# Hepatocyte nuclear factor 4-alpha (HNF4A) in Homo sapiens

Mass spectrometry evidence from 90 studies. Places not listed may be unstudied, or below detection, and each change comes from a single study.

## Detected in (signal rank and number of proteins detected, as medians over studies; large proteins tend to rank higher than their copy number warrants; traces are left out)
* transplanted colon organoids; #1400 of 4700 (1 study)
* HepG2 cells; #1800 of 7200 (15 studies, middle half 1700 to 2200)
* SW1463 cells; #2200 of 8600 (1 study)
* KM12 cells; #1900 of 6700 (1 study)
* intestinal organoid monolayers (Homo sapiens with microbial community); #2100 of 6300 (1 study)
* Huh7 cells (Homo sapiens with Severe acute respiratory syndrome coronavirus 2); #2300 of 7600 (1 study)
* colon organoids; #2300 of 7500 (1 study)
* hepatocyte spheroids; #1700 of 3700 (1 study)
* intestinal epithelial cell monolayers; #2100 of 5500 (1 study)
* liver metastasis; #2500 of 7000 (1 study)
* Huh7 cells; #2800 of 7600 (7 studies, 1400 to 5200)
* Huh7 cells (Homo sapiens with SARS coronavirus); #2800 of 6500 (1 study)
* induced hepatocytes; #2800 of 5900 (1 study)
* jejunal enterocytes; #2900 of 6200 (1 study)
* C3A cells; #2200 of 3400 (1 study)
* jejunal mucosa; #3000 of 6400 (1 study)
* A-498 cells; #3200 of 7400 (1 study)
* HepAD38 cells; #2500 of 4400 (1 study)
* Caco-2 cells; #2700 of 4900 (4 studies, 2100 to 3500)
* Caco-2 cells (Homo sapiens with Severe acute respiratory syndrome coronavirus 2); #2900 of 5100 (4 studies, 1700 to 3600)
* hepatocytes; #3000 of 5200 (2 studies, 2700 to 3400)
* 293T cells (Homo sapiens with Severe acute respiratory syndrome coronavirus 2); #3600 of 7600 (1 study)
* 293T cells; #3700 of 7600 (1 study)
* GAMG cells; #3700 of 7400 (1 study)
* KM12C cells; #3500 of 6800 (1 study)
* AsPC-1 cells; #3200 of 5300 (2 studies, 2500 to 3800)
* liver spheroids; #3400 of 5900 (1 study)
* A549 cells; #3900 of 8000 (8 studies, middle half 3700 to 4800)
* colorectal cancer organoids; #3500 of 6300 (2 studies, 3100 to 4000)
* liver; #3300 of 5300 (7 studies, 2400 to 4100)
* pancreatic stroma; #3300 of 5300 (1 study)
* VL-17A cells; #3600 of 6100 (1 study)
* colorectal tumor; #4600 of 10000 (1 study)
* HT-29 cells; #4500 of 9400 (2 studies, 4200 to 4800)
* LS1034 cells; #4100 of 7900 (1 study)
* Calu-3 cells; #4000 of 7400 (1 study)
* KM12L4a cells; #3500 of 5600 (1 study)
* A549 cells (Homo sapiens with Simian adenovirus Y25 with Severe acute respiratory syndrome coronavirus 2); #3800 of 6400 (1 study)
* primary hepatocytes; #3500 of 5400 (2 studies, 3200 to 3700)
* jejunal enteroids; #4000 of 6700 (1 study)
* colon goblet cells; #4000 of 6800 (1 study)
* kidney tubulointerstitium; #4100 of 6800 (1 study)
* Calu-3 cells (Homo sapiens with Severe acute respiratory syndrome coronavirus 2); #4300 of 7400 (1 study)
* KM12SM cells; #4100 of 6700 (1 study)
* colorectal adenoma; #4000 of 6300 (2 studies, 3500 to 4500)
* Hep3B2.1-7 cells; #4100 of 6600 (1 study)
* enteroids; #4100 of 6300 (1 study)
* GP2d cells; #4000 of 6200 (1 study)
* Huh7 cells (Homo sapiens with MERS coronavirus); #4300 of 6900 (1 study)
* pancreas; #4300 of 6200 (1 study)
* SW620 cells; #4500 of 6800 (3 studies, 3900 to 4800)
* U-87 MG cells; #4700 of 7400 (1 study)
* LS180 cells; #5800 of 11000 (1 study)
* gastric cancer cell lines; #5000 of 7500 (1 study)
* PC-3 cells; #5100 of 7500 (1 study)
* HaCaT cells; #5400 of 8400 (1 study)
* SW480 cells; #5400 of 7900 (1 study)
* SEM cells; #5600 of 8100 (1 study)

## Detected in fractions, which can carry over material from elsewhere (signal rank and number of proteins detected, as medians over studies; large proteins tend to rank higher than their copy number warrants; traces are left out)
* virions (Zaire ebolavirus with Homo sapiens); #860 of 3300 (1 study)

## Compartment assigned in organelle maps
* nucleus; NCI-H727 cells

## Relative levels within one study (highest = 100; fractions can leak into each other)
* liver cancer cell lines 100, large intestine cancer cell lines 54, skin cancer cell lines 8
* HepG2 cells 100, HuH-6 cells 58, Hep3B cells 56, Huh7 cells 53, down to PH5CH hepatocytes 1
* HepG2 cells 100, A549 cells 12, Jurkat cells 1
* HepG2 cells 100, Huh-6 cells 59, Hep3B cells 56, Huh7 cells 53, down to PH5CH cells 1

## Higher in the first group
* differentiated epithelial cells of human colon organoids grown in vitro vs stem cells of human colon organoids grown in vitro | differentiated cells vs stem cells | 2x (n=3)
* colorectal carcinoma tissue vs colorectal adenoma tissue | colorectal cancer vs adenoma | 1.5x (n=30)
* induced hepatocytes differentiated from human iPSCs in culture vs human induced pluripotent stem cells | induced hepatocytes vs iPSCs, both control | quantified only in iHep control (n=5)
* human Ff-I01 iPSCs differentiated into hepatocyte-like cells in 2D culture | day 4 of differentiation vs day 0 iPSCs | 3.9x (n=2)
* human Ff-I01 iPSCs differentiated into hepatocyte-like cells in 2D culture | day 7 of differentiation vs day 0 iPSCs | 3.3x (n=3)
* human Ff-I01 iPSCs differentiated into hepatocyte-like cells in 2D culture | day 9 of differentiation vs day 0 iPSCs | 13x (n=3)
* human Ff-I01 iPSCs differentiated into hepatocyte-like cells in 2D culture | day 11 of differentiation vs day 0 iPSCs | 25x (n=3); this study has 3 more such comparisons
* human jejunal enteroids derived from adult stem cells | basal-out suspension culture vs Matrigel culture, both in differentiation medium for 6 days | 4.3x (n=4)
* human jejunal enteroids derived from adult stem cells | apical-out suspension culture vs Matrigel culture, both in differentiation medium for 6 days | 5.1x (n=4)
* pancreatic cells differentiated in vitro from human embryonic stem cell line HUES8 | day 59 duct-like organoids vs day 13 pancreatic progenitors | 1.7x (n=3)
* laser-microdissected cells from formalin-fixed prostate tissue of a patient with signet ring cell carcinoma | signet ring carcinoma cells vs non-cancerous epithelial cells | quantified only in signet ring cells (n=3)
* human SW620 colorectal adenocarcinoma cells vs human SW480 colorectal adenocarcinoma cells | SW620 vs SW480 cells | 1.5x (n=3)

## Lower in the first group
* human A549 lung adenocarcinoma cells | bleomycin (60 ug/mL, 72 h) vs DMSO control | 2.2x (n=5)
* human A549 lung carcinoma cells | cisplatin vs dimethylformamide vehicle | 2x (n=5)
* human A549-ACE2 cells | SARS-CoV-2 infection (24 h) vs uninfected | 1.8x (n=2)
* human Huh7 hepatoma cells | MERS-CoV infection (24 h) vs mock | 1.5x (n=3)
* human Huh7.5 hepatoma cells transduced with lentivirus | Zika virus infection vs mock, in empty-vector control cells | 3.2x (n=4)
* human Huh7.5 hepatoma cells transduced with lentivirus | dengue virus 2 infection vs mock, in empty-vector control cells | 3.2x (n=5)
* kidney organoids differentiated from human induced pluripotent stem cells | day 34 vs day 22 of differentiation | 7.9x (n=3)
* formalin-fixed paraffin-embedded liver tissue from patients with hepatocellular carcinoma | lymphocyte-rich hepatocellular carcinoma vs adjacent normal tissue | 1.8x (n=13)
* primary human hepatocytes in culture | diclofenac (6 h) vs untreated | 5.3x (n=3)
* human SEM B-cell acute lymphoblastic leukemia cells carrying an auxin-inducible degron on CTCF | CTCF degradation by IAA (24 h) vs untreated | 1.8x (n=3)
* human SEM B-cell acute lymphoblastic leukemia cells carrying an auxin-inducible degron on CTCF | CTCF degradation by IAA (48 h) vs untreated | 2.2x (n=3)
* human naive pluripotent stem cells differentiated in 2D culture toward trophectoderm | 2% DMSO vs N2B27 medium without DMSO | 1.5x

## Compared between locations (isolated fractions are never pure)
* Homo sapiens | hepatic stellate cells vs hepatocytes | quantified only in Hepatocytes (n=3)
* Homo sapiens | HepG2 cells vs PH5CH hepatocytes | 140x higher (n=3)
* Homo sapiens | liver sinusoidal endothelial cells vs hepatocytes | quantified only in Hepatocytes (n=3)

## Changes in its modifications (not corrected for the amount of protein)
* S436 phosphorylation (P41235): human SW837 colorectal cancer cells | MRTX1257 (72 h) vs DMSO | 1.9x higher (n=4)
* Y144 phosphorylation (P41235): human DLD-1 cells | 10% serum (10 min) vs untreated | 2.4x higher (n=4)